BEM4 GTPase-GDP dissociation stimulator BEM4, Saccharomyces cerevisiae [P39011]

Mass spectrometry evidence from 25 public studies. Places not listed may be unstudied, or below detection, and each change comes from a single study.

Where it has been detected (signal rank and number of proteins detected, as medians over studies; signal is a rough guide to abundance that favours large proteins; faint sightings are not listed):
  meiotic cells [rank 1000 of 2600 (1 study)]
  cultured cells [rank 2100 of 3700 (22 studies, middle half 2000 to 2400)]

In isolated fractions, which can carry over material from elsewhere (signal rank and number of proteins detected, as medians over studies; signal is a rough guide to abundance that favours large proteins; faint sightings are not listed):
  cultured cells, ribosomes [rank 570 of 1900 (1 study)]

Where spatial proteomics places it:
  cytosol [yeast cells]

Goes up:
  wild-type Saccharomyces cerevisiae cells grown in SCD medium; tunicamycin (4 h) vs untreated: 2.1x (n=4)
  Saccharomyces cerevisiae cells; 42 °C for 60 min vs 25 °C, Hsf1-depleted Msn2/4-deleted cells: 2.6x (n=3)
  Saccharomyces cerevisiae cells; Hsf1 depletion with Msn2/Msn4 deletion vs wild type, at 37 °C for 60 min: 1.9x (n=3)
  Saccharomyces cerevisiae anchor-away strain cells; Hsf1 depletion with Msn2/Msn4 deletion vs control strain, at 37 °C for 30 min: 2.1x (n=3)
  Saccharomyces cerevisiae anchor-away strain cells; Hsf1 depletion with Msn2/Msn4 deletion vs control strain, at 42 °C for 30 min: 1.8x (n=3)
  whole-cell homogenate of Saccharomyces cerevisiae (strain SSY122) cells grown in SCD medium; 8 mM DTT (2 h) vs untreated: 1.7x (n=3)

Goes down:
  Saccharomyces cerevisiae W303-derived yeast cells; atg13 deletion vs wild type, both under nitrogen starvation: 1.8x (n=3)
  Saccharomyces cerevisiae W303-derived yeast cells; atg13 pho81 double deletion vs wild type, both under nitrogen starvation: 1.6x (n=3)